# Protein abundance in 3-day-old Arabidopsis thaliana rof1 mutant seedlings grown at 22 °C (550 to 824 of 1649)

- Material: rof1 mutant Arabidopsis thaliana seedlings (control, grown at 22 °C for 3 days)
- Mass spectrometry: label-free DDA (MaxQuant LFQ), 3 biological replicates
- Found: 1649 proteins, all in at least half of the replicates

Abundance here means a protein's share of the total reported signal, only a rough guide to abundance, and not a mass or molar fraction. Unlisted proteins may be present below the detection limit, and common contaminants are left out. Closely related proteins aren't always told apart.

| gene | name | share (%) | detected in |
| --- | --- | --- | --- |
| ALATS | Alanine--tRNA ligase | 0.032 | 3/3 |
| F26K9_160 | AT3g62730/F26K9_160 | 0.032 | 3/3 |
| rps2 | Small ribosomal subunit protein uS2c | 0.032 | 3/3 |
| MAP1B | Methionine aminopeptidase 1B, chloroplastic | 0.032 | 3/3 |
| TIF3B1 | Eukaryotic translation initiation factor 3 subunit B | 0.031 | 3/3 |
| THFS | Formate--tetrahydrofolate ligase | 0.031 | 3/3 |
| CCT7 | T-complex protein 1 subunit eta | 0.031 | 3/3 |
| PKP2 | Plastidial pyruvate kinase 2 | 0.031 | 3/3 |
| At1g09620 | Leucine--tRNA ligase, cytoplasmic | 0.031 | 3/3 |
| CML13 | Probable calcium-binding protein CML13 | 0.031 | 3/3 |
| At4g02530 | Thylakoid lumenal 16.5 kDa protein, chloroplastic | 0.031 | 3/3 |
| TIF3C1 | Eukaryotic translation initiation factor 3 subunit C | 0.031 | 3/3 |
| At3g62120 | Proline--tRNA ligase, cytoplasmic | 0.031 | 3/3 |
| AKR2A | Ankyrin repeat domain-containing protein 2A | 0.03 | 3/3 |
| At3g13930 | Dihydrolipoyllysine-residue acetyltransferase component 2 of pyruvate dehydrogenase complex, mitochondrial | 0.03 | 3/3 |
| Q8L5U2 | Putative malonyl-CoA:Acyl carrier protein transacylase | 0.03 | 3/3 |
| APS1 | Glucose-1-phosphate adenylyltransferase small subunit, chloroplastic | 0.03 | 3/3 |
| ACO1 | Aconitate hydratase 1 | 0.03 | 3/3 |
| RPL21 | Large ribosomal subunit protein bL21c | 0.03 | 3/3 |
| NSP5 | Thiohydroximate-O-sulfate sulfur/sulfate-lyase (nitrile-forming) NSP5 | 0.03 | 3/3 |
| SBTI1.1 | Subtilisin-like protease SBT1.1 | 0.03 | 3/3 |
| At5g01300 | PEBP (Phosphatidylethanolamine-binding protein) family protein | 0.03 | 3/3 |
| GPX2 | Probable glutathione peroxidase 2 | 0.03 | 3/3 |
| RPT2A/RPT2B | 26S proteasome regulatory subunit 4 homolog A | 0.03 | 3/3 |
| RPS16-1 | Small ribosomal subunit protein bS16cy | 0.03 | 3/3 |
| DHAD | Dihydroxy-acid dehydratase, chloroplastic | 0.03 | 3/3 |
| THF1 | Protein THYLAKOID FORMATION 1, chloroplastic | 0.03 | 3/3 |
| AGT1 | Serine--glyoxylate aminotransferase | 0.03 | 3/3 |
| PAE1 | Proteasome subunit alpha type-5-A | 0.03 | 3/3 |
| ACX4 | Acyl-coenzyme A oxidase 4, peroxisomal | 0.03 | 3/3 |
| F15H11.2 | At1g70770 | 0.029 | 3/3 |
| VHA-a3 | V-type proton ATPase subunit a3 | 0.029 | 3/3 |
| At2g33210 | Chaperonin CPN60-like 1, mitochondrial | 0.029 | 3/3 |
| RABA1C/RABA1F | Ras-related protein RABA1c | 0.029 | 3/3 |
| AER | NADPH-dependent oxidoreductase 2-alkenal reductase | 0.029 | 3/3 |
| ATPC | ATP synthase subunit gamma, mitochondrial | 0.029 | 3/3 |
| At3g12390 | Nascent polypeptide-associated complex subunit alpha-like protein 1 | 0.029 | 3/3 |
| VIPP1 | Membrane-associated protein VIPP1, chloroplastic | 0.029 | 3/3 |
| PSB33 | Rieske (2Fe-2S) domain-containing protein | 0.029 | 3/3 |
| CLPR4 | ATP-dependent Clp protease proteolytic subunit-related protein 4, chloroplastic | 0.029 | 3/3 |
| FLA7 | Fasciclin-like arabinogalactan protein 7 | 0.029 | 3/3 |
| At4g24830 | Argininosuccinate synthase, chloroplastic | 0.029 | 3/3 |
| F28N24.20 | Putative cysteine proteinase | 0.029 | 3/3 |
| RPI3 | Probable ribose-5-phosphate isomerase 3, chloroplastic | 0.029 | 3/3 |
| DHS2 | Phospho-2-dehydro-3-deoxyheptonate aldolase 2, chloroplastic | 0.029 | 3/3 |
| DXR | 1-deoxy-D-xylulose 5-phosphate reductoisomerase, chloroplastic | 0.029 | 3/3 |
| PER71 | Peroxidase 71 | 0.029 | 3/3 |
| BFRUCT3 | Acid beta-fructofuranosidase 3, vacuolar | 0.029 | 3/3 |
| RPS10 | Small ribosomal subunit protein uS10c | 0.029 | 3/3 |
| RPS2B/RPS2A | Small ribosomal subunit protein uS5y/uS5u/uS5v | 0.029 | 3/3 |
| NAP1;2 | Nucleosome assembly protein 1;2 | 0.028 | 3/3 |
| CYS4 | Cysteine proteinase inhibitor 4 | 0.028 | 3/3 |
| At3g15360 | Thioredoxin M4, chloroplastic | 0.028 | 3/3 |
| PER1 | 1-Cys peroxiredoxin PER1 | 0.028 | 3/3 |
| CPN60B2 | Chaperonin 60 subunit beta 2, chloroplastic | 0.028 | 2/3 |
| RPN3A | 26S proteasome non-ATPase regulatory subunit 3 homolog A | 0.028 | 3/3 |
| BCA4 | Beta carbonic anhydrase 4 | 0.028 | 3/3 |
| At2g28490 | Vicilin-like seed storage protein At2g28490 | 0.028 | 3/3 |
| RGGB | RGG repeats nuclear RNA binding protein B | 0.027 | 3/3 |
| PDX13 | Pyridoxal 5'-phosphate synthase subunit PDX1.3 | 0.027 | 3/3 |
| CCT6A | T-complex protein 1 subunit zeta 1 | 0.027 | 3/3 |
| GLYR1 | Glyoxylate/succinic semialdehyde reductase 1 | 0.027 | 3/3 |
| TUBB4 | Tubulin beta-4 chain | 0.027 | 3/3 |
| psaC | Photosystem I iron-sulfur center | 0.027 | 3/3 |
| TIC40 | Protein TIC 40, chloroplastic | 0.027 | 3/3 |
| At3g11710 | Lysine--tRNA ligase, cytoplasmic | 0.027 | 3/3 |
| PHB3 | Prohibitin-3, mitochondrial | 0.027 | 3/3 |
| rpl16 | Large ribosomal subunit protein uL16c | 0.027 | 3/3 |
| ANN1 | Annexin D1 | 0.027 | 3/3 |
| BGLU44 | Beta-glucosidase 44 | 0.027 | 3/3 |
| CLPC2 | Chaperone protein ClpC2, chloroplastic | 0.027 | 3/3 |
| RPT6A/RPT6B | 26S proteasome regulatory subunit 8 homolog A | 0.026 | 3/3 |
| At5g01670 | At5g01670 | 0.026 | 3/3 |
| ACCT2 | Acetyl-CoA acetyltransferase 2 | 0.026 | 3/3 |
| CURT1A | Protein CURVATURE THYLAKOID 1A, chloroplastic | 0.026 | 3/3 |
| AED3 | Aspartyl protease AED3 | 0.026 | 3/3 |
| At1g54780 | UPF0603 protein At1g54780, chloroplastic | 0.026 | 3/3 |
| ALDH6B2 | Methylmalonate-semialdehyde dehydrogenase [acylating], mitochondrial | 0.026 | 3/3 |
| EIF(ISO)4G1 | Eukaryotic translation initiation factor isoform 4G-1 | 0.026 | 3/3 |
| RABH1B/RABH1E | Ras-related protein RABH1b | 0.026 | 3/3 |
| MSD1 | Superoxide dismutase [Mn] 1, mitochondrial | 0.026 | 3/3 |
| SBT1.7 | Subtilisin-like protease SBT1.7 | 0.026 | 3/3 |
| MSD2 | Superoxide dismutase [Mn] 2, mitochondrial | 0.026 | 3/3 |
| THRRS | Threonine--tRNA ligase, mitochondrial 1 | 0.026 | 3/3 |
| PDIL1-2 | Protein disulfide isomerase-like 1-2 | 0.026 | 3/3 |
| EMB1467 | NADH dehydrogenase [ubiquinone] iron-sulfur protein 1, mitochondrial | 0.026 | 3/3 |
| EIF4A1/TIF4A-3 | Eukaryotic initiation factor 4A-1 | 0.026 | 3/3 |
| MTG13.11 | Low-density receptor-like protein | 0.026 | 3/3 |
| F8J2_160 | Pyruvate kinase | 0.025 | 3/3 |
| CLPP4 | ATP-dependent Clp protease proteolytic subunit 4, chloroplastic | 0.025 | 3/3 |
| CHLH | Magnesium-chelatase subunit ChlH, chloroplastic | 0.025 | 3/3 |
| METK3 | S-adenosylmethionine synthase 3 | 0.025 | 3/3 |
| PSB27-1 | Photosystem II repair protein PSB27-H1, chloroplastic | 0.025 | 3/3 |
| At1g78820 | EP1-like glycoprotein 1 | 0.025 | 3/3 |
| DGR2 | Protein DUF642 L-GALACTONO-1,4-LACTONE-RESPONSIVE GENE 2 | 0.025 | 3/3 |
| CCT3 | T-complex protein 1 subunit gamma | 0.025 | 3/3 |
| RPL17 | Large ribosomal subunit protein bL17c | 0.025 | 2/3 |
| PUMP1 | Mitochondrial uncoupling protein 1 | 0.025 | 3/3 |
| RPP2A | Large ribosomal subunit protein P2z | 0.025 | 3/3 |
| PDH-E1 ALPHA | Pyruvate dehydrogenase E1 component subunit alpha-3, chloroplastic | 0.025 | 3/3 |
| PGMP | Phosphoglucomutase, chloroplastic | 0.025 | 3/3 |
| At1g62780 | Dimethylallyl, adenosine tRNA methylthiotransferase | 0.025 | 3/3 |
| PSAT1 | Phosphoserine aminotransferase 1, chloroplastic | 0.024 | 3/3 |
| PPOX1 | Protoporphyrinogen oxidase 1, chloroplastic | 0.024 | 3/3 |
| TSN1 | Ribonuclease TUDOR 1 | 0.024 | 3/3 |
| TIF3I1 | Eukaryotic translation initiation factor 3 subunit I | 0.024 | 3/3 |
| PER2/PER1 | Peroxidase 2 | 0.024 | 3/3 |
| CCT4 | T-complex protein 1 subunit delta | 0.024 | 3/3 |
| ATX1 | Copper transport protein ATX1 | 0.024 | 3/3 |
| At1g60710 | Probable aldo-keto reductase 4 | 0.024 | 3/3 |
| PER45 | Peroxidase 45 | 0.024 | 3/3 |
| CWINV1 | Beta-fructofuranosidase, insoluble isoenzyme CWINV1 | 0.024 | 3/3 |
| At5g47190 | Large ribosomal subunit protein bL19cy | 0.024 | 3/3 |
| GRF5 | 14-3-3-like protein GF14 upsilon | 0.024 | 3/3 |
| At5g51010 | Rubredoxin-like superfamily protein | 0.024 | 3/3 |
| AATP2 | ADP,ATP carrier protein 2, chloroplastic | 0.024 | 3/3 |
| OVA6 | Proline--tRNA ligase, chloroplastic/mitochondrial | 0.024 | 3/3 |
| At3g15980 | Coatomer subunit beta'-3 | 0.024 | 3/3 |
| rps15 | Small ribosomal subunit protein uS15c | 0.024 | 3/3 |
| GRXC2 | Glutaredoxin-C2 | 0.023 | 3/3 |
| FIP | AT5g02160 | 0.023 | 3/3 |
| NRS/ER | Bifunctional dTDP-4-dehydrorhamnose 3,5-epimerase/dTDP-4-dehydrorhamnose reductase | 0.023 | 3/3 |
| EMB1027 | Arginine--tRNA ligase, chloroplastic/mitochondrial | 0.023 | 3/3 |
| FMT | Clustered mitochondria protein | 0.023 | 3/3 |
| EIF2 | protein-synthesizing GTPase | 0.023 | 3/3 |
| GSTF2 | Glutathione S-transferase F2 | 0.023 | 3/3 |
| At2g44640 | Expressed protein | 0.023 | 3/3 |
| At2g35410 | Putative chloroplast RNA binding protein | 0.023 | 3/3 |
| RPL31B/RPL31A/RPL31C | Large ribosomal subunit protein eL31y | 0.023 | 3/3 |
| GRF8 | 14-3-3-like protein G-BOX factor 14 kappa | 0.023 | 3/3 |
| TIC62 | Protein TIC 62, chloroplastic | 0.023 | 3/3 |
| KETCH1 | ARM repeat superfamily protein | 0.023 | 3/3 |
| GAPCP1 | Glyceraldehyde-3-phosphate dehydrogenase GAPCP1, chloroplastic | 0.023 | 3/3 |
| YCF54 | Protein YCF54, chloroplastic | 0.023 | 3/3 |
| EMB2799 | NAD(P)-binding Rossmann-fold superfamily protein | 0.023 | 3/3 |
| RH56/RH15 | DEAD-box ATP-dependent RNA helicase 56 | 0.023 | 3/3 |
| CYOP | Probable cytosolic oligopeptidase A | 0.023 | 3/3 |
| MXA21.17 | Bifunctional inhibitor/lipid-transfer protein/seed storage 2S albumin superfamily protein | 0.023 | 3/3 |
| APA2 | Aspartic proteinase A2 | 0.023 | 3/3 |
| MCCA | Methylcrotonoyl-CoA carboxylase subunit alpha, mitochondrial | 0.023 | 3/3 |
| P23-1 | Co-chaperone protein p23-1 | 0.023 | 3/3 |
| PYD1 | Dihydropyrimidine dehydrogenase (NADP(+)), chloroplastic | 0.023 | 3/3 |
| FLU | Protein FLUORESCENT IN BLUE LIGHT, chloroplastic | 0.022 | 3/3 |
| At1g70730 | Probable phosphoglucomutase, cytoplasmic 2 | 0.022 | 3/3 |
| APXS | L-ascorbate peroxidase S, chloroplastic/mitochondrial | 0.022 | 3/3 |
| At1g16080 | AT1G16080 protein | 0.022 | 3/3 |
| RPN2 | Dolichyl-diphosphooligosaccharide--protein glycosyltransferase subunit 2 | 0.022 | 3/3 |
| MORF8 | Multiple organellar RNA editing factor 8, chloroplastic/mitochondrial | 0.022 | 3/3 |
| GDPDL4 | Glycerophosphodiester phosphodiesterase GDPDL4 | 0.022 | 3/3 |
| GRXS16 | Bifunctional monothiol glutaredoxin-S16, chloroplastic | 0.022 | 3/3 |
| JAL22 | Jacalin-related lectin 22 | 0.022 | 3/3 |
| ATS1 | Glycerol-3-phosphate acyltransferase, chloroplastic | 0.022 | 3/3 |
| NAA15 | N-terminal acetyltransferase A complex auxiliary subunit NAA15 | 0.022 | 3/3 |
| IMDH3/IMDH1 | 3-isopropylmalate dehydrogenase 3, chloroplastic | 0.022 | 3/3 |
| FFC | Signal recognition particle subunit SRP54, chloroplastic | 0.022 | 3/3 |
| PRXIIB | Peroxiredoxin-2B | 0.022 | 3/3 |
| SBP2 | Selenium-binding protein 2 | 0.022 | 3/3 |
| At2g44790 | Uclacyanin-2 | 0.022 | 3/3 |
| SAP2 | Eukaryotic aspartyl protease family protein | 0.022 | 3/3 |
| RD21B | Probable cysteine protease RD21B | 0.022 | 3/3 |
| ERD15 | Protein EARLY RESPONSIVE TO DEHYDRATION 15 | 0.022 | 3/3 |
| CP33C | RNA-binding (RRM/RBD/RNP motifs) family protein | 0.021 | 3/3 |
| CARB | Carbamoyl phosphate synthase arginine-specific large chain, chloroplastic | 0.021 | 3/3 |
| CLMP1 | Protein CLMP1 | 0.021 | 3/3 |
| SPDSYN1 | Spermidine synthase 1 | 0.021 | 3/3 |
| At2g40660 | Nucleic acid-binding, OB-fold-like protein | 0.021 | 3/3 |
| PIP2-2 | Aquaporin PIP2-2 | 0.021 | 3/3 |
| At1g29670 | GDSL esterase/lipase At1g29670 | 0.021 | 3/3 |
| RPS25B | Small ribosomal subunit protein eS25y | 0.021 | 3/3 |
| At3g11930 | Adenine nucleotide alpha hydrolases-like superfamily protein | 0.021 | 3/3 |
| RFNR1 | Ferredoxin--NADP reductase, root isozyme 1, chloroplastic | 0.021 | 3/3 |
| F9D12.8 | F9D12.8 protein | 0.021 | 3/3 |
| At3g01570 | Oleosin 5 | 0.021 | 3/3 |
| TL17 | Thylakoid lumenal 17.4 kDa protein, chloroplastic | 0.021 | 3/3 |
| RPN6 | 26S proteasome non-ATPase regulatory subunit 11 homolog | 0.021 | 3/3 |
| GLPK | Glycerol kinase | 0.021 | 3/3 |
| SDH | Sorbitol dehydrogenase | 0.021 | 3/3 |
| GLYR2 | Glyoxylate/succinic semialdehyde reductase 2, chloroplastic | 0.021 | 3/3 |
| PAA2 | Proteasome subunit alpha type-6-B | 0.021 | 3/3 |
| At4g30010 | AT4g30010/F6G3_40 | 0.021 | 3/3 |
| At3g45310 | Thiol protease aleurain-like | 0.021 | 3/3 |
| DHAR3 | Glutathione S-transferase DHAR3, chloroplastic | 0.021 | 3/3 |
| PGIC | Glucose-6-phosphate isomerase, cytosolic | 0.021 | 3/3 |
| MSRB2 | Peptide methionine sulfoxide reductase B2, chloroplastic | 0.021 | 3/3 |
| SSU1 | 3-isopropylmalate dehydratase small subunit 1 | 0.02 | 3/3 |
| ALDH2C4 | Aldehyde dehydrogenase family 2 member C4 | 0.02 | 3/3 |
| ATOZI1 | AT0ZI1 protein | 0.02 | 3/3 |
| PAP6 | Plastid-lipid-associated protein 6, chloroplastic | 0.02 | 3/3 |
| At5g27470 | Serine--tRNA ligase, cytoplasmic | 0.02 | 3/3 |
| HISN8 | Histidinol dehydrogenase, chloroplastic | 0.02 | 3/3 |
| EMB1241 | GrpE protein homolog | 0.02 | 3/3 |
| NIT3 | Nitrilase 3 | 0.02 | 2/3 |
| PGLP1B/PGLP1A | Phosphoglycolate phosphatase 1B, chloroplastic | 0.02 | 3/3 |
| F4JY76 | Eukaryotic translation initiation factor 3 subunit L | 0.02 | 3/3 |
| At3g20370 | AT3g20370/MQC12_13 | 0.02 | 3/3 |
| At5g13450 | ATP synthase subunit O, mitochondrial | 0.02 | 3/3 |
| CCT1 | T-complex protein 1 subunit alpha | 0.02 | 3/3 |
| At4g10320 | Isoleucine--tRNA ligase, cytoplasmic | 0.02 | 3/3 |
| FLA1 | Fasciclin-like arabinogalactan protein 1 | 0.02 | 3/3 |
| ISPH | 4-hydroxy-3-methylbut-2-enyl diphosphate reductase, chloroplastic | 0.02 | 3/3 |
| IMPA2 | Importin subunit alpha-2 | 0.02 | 3/3 |
| EMB3003 | Dihydrolipoyllysine-residue acetyltransferase component 5 of pyruvate dehydrogenase complex, chloroplastic | 0.02 | 3/3 |
| RPL35AD | Large ribosomal subunit protein eL33x | 0.02 | 2/3 |
| ACX2 | Acyl-coenzyme A oxidase 2, peroxisomal | 0.02 | 3/3 |
| NOP5-2 | Probable nucleolar protein 5-2 | 0.02 | 3/3 |
| NTR2 | Thioredoxin reductase 2 | 0.02 | 3/3 |
| PER44 | Peroxidase 44 | 0.019 | 3/3 |
| RH11 | DEAD-box ATP-dependent RNA helicase 11 | 0.019 | 3/3 |
| HSP90-6 | Heat shock protein 90-6, mitochondrial | 0.019 | 3/3 |
| At1g67280 | Probable lactoylglutathione lyase, chloroplastic | 0.019 | 3/3 |
| At5g13980 | Probable alpha-mannosidase At5g13980 | 0.019 | 3/3 |
| Q8LFH1 | Aldose 1-epimerase | 0.019 | 3/3 |
| GLDP2 | Glycine dehydrogenase (decarboxylating) 2, mitochondrial | 0.019 | 3/3 |
| PHB1 | Prohibitin-1, mitochondrial | 0.019 | 3/3 |
| RABB1C | Ras-related protein RABB1c | 0.019 | 3/3 |
| RPN7 | 26S proteasome non-ATPase regulatory subunit 6 homolog | 0.019 | 3/3 |
| PAE11 | Pectin acetylesterase 11 | 0.019 | 3/3 |
| CSP41A | Chloroplast stem-loop binding protein of 41 kDa a, chloroplastic | 0.019 | 3/3 |
| RPN2A | 26S proteasome non-ATPase regulatory subunit 1 homolog A | 0.019 | 3/3 |
| TIF3F1 | Eukaryotic translation initiation factor 3 subunit F | 0.019 | 3/3 |
| UPP | Uracil phosphoribosyltransferase, chloroplastic | 0.019 | 3/3 |
| VTE3 | 2-methyl-6-phytyl-1,4-hydroquinone methyltransferase, chloroplastic | 0.019 | 3/3 |
| MLP28 | MLP-like protein 28 | 0.019 | 2/3 |
| UXS3 | UDP-glucuronic acid decarboxylase 3 | 0.019 | 3/3 |
| PHOT1 | Phototropin-1 | 0.019 | 3/3 |
| PBG1 | Proteasome subunit beta type-4 | 0.019 | 3/3 |
| FDH | 3-ketoacyl-CoA synthase 10 | 0.019 | 3/3 |
| TOM9-2 | Mitochondrial import receptor subunit TOM9-2 | 0.019 | 3/3 |
| TUBA3/TUBA5 | Tubulin alpha-3 chain | 0.019 | 3/3 |
| RPN10 | 26S proteasome non-ATPase regulatory subunit 4 homolog | 0.019 | 3/3 |
| TIF3E1 | Eukaryotic translation initiation factor 3 subunit E | 0.019 | 3/3 |
| T23J7.130 | Aldose 1-epimerase | 0.018 | 3/3 |
| LACS6 | Long chain acyl-CoA synthetase 6, peroxisomal | 0.018 | 3/3 |
| ASNAP2 | Alpha-soluble NSF attachment protein 2 | 0.018 | 3/3 |
| At1g04420 | NAD(P)-linked oxidoreductase superfamily protein | 0.018 | 3/3 |
| accD | Acetyl-coenzyme A carboxylase carboxyl transferase subunit beta, chloroplastic | 0.018 | 3/3 |
| At4g36195 | Prolyl carboxypeptidase like protein | 0.018 | 3/3 |
| PFP-ALPHA1 | Pyrophosphate--fructose 6-phosphate 1-phosphotransferase subunit alpha 1 | 0.018 | 3/3 |
| F24K9.7 | Eukaryotic translation initiation factor 3 subunit G | 0.018 | 3/3 |
| At1g48610 | Putative DNA-binding protein At1g48610 | 0.018 | 3/3 |
| Q8LGC3 | Putative disease resistance protein | 0.018 | 3/3 |
| At4g02580 | NADH dehydrogenase [ubiquinone] flavoprotein 2, mitochondrial | 0.018 | 3/3 |
| SAR1B/SAR1A | Small COPII coat GTPase SAR1B | 0.018 | 3/3 |
| PAD2 | Proteasome subunit alpha type-7-B | 0.018 | 3/3 |
| PYRE-F | Uridine 5'-monophosphate synthase | 0.018 | 3/3 |
| SDH5 | Succinate dehydrogenase subunit 5, mitochondrial | 0.018 | 3/3 |
| MET1 | Protein MET1, chloroplastic | 0.018 | 3/3 |
| MS2 | 5-methyltetrahydropteroyltriglutamate--homocysteine methyltransferase 2 | 0.018 | 2/3 |
| Q8L9N4 | 60S ribosomal protein L6, putative | 0.018 | 2/3 |
| CYC1-2 | Cytochrome c1 2, heme protein, mitochondrial | 0.018 | 3/3 |
| PPC2 | Phosphoenolpyruvate carboxylase 2 | 0.018 | 3/3 |
| FNRL | F9L1.8 protein | 0.018 | 3/3 |
| CLPP5 | ATP-dependent Clp protease proteolytic subunit 5, chloroplastic | 0.018 | 3/3 |
| ALDH5F1 | Succinate-semialdehyde dehydrogenase, mitochondrial | 0.018 | 3/3 |
| ATUSP | AT3g53990 | 0.018 | 3/3 |
| GAMMACA2 | Gamma carbonic anhydrase 2, mitochondrial | 0.018 | 3/3 |
| At2g31390 | Probable fructokinase-1 | 0.018 | 3/3 |
| OSCA3.1 | Hyperosmolality-gated Ca2+ permeable channel 3.1 | 0.017 | 3/3 |
| NADP-ME1 | NADP-dependent malic enzyme 1 | 0.017 | 3/3 |
| PBD2 | Proteasome subunit beta type-2-B | 0.017 | 2/3 |
| ACT3/ACT1 | Actin-3 | 0.017 | 3/3 |
| CLPR2 | ATP-dependent Clp protease proteolytic subunit-related protein 2, chloroplastic | 0.017 | 3/3 |
| PGD2 | 6-phosphogluconate dehydrogenase, decarboxylating 2 | 0.017 | 3/3 |
| At1g66430 | Probable fructokinase-6, chloroplastic | 0.017 | 3/3 |
| AXS2 | UDP-D-apiose/UDP-D-xylose synthase 2 | 0.017 | 3/3 |
| NOP56 | Nucleolar protein 56 | 0.017 | 3/3 |
| ENO1 | Enolase 1, chloroplastic | 0.017 | 3/3 |
| F28N24.2 | Uncharacterized protein F28N24.2 | 0.017 | 3/3 |
| CLPR1 | ATP-dependent Clp protease proteolytic subunit-related protein 1, chloroplastic | 0.017 | 2/3 |
| At5g39570 | Uncharacterized protein At5g39570 | 0.017 | 3/3 |
| ACR11 | ACT domain-containing protein ACR11 | 0.017 | 3/3 |
| VHA-B2 | V-type proton ATPase subunit B2 | 0.017 | 3/3 |
| CLPT1 | ATP-dependent Clp protease ATP-binding subunit CLPT1, chloroplastic | 0.017 | 3/3 |
| F27K7.11 | 3-phosphoshikimate 1-carboxyvinyltransferase | 0.017 | 3/3 |
| SKS4 | At4g22010 | 0.017 | 3/3 |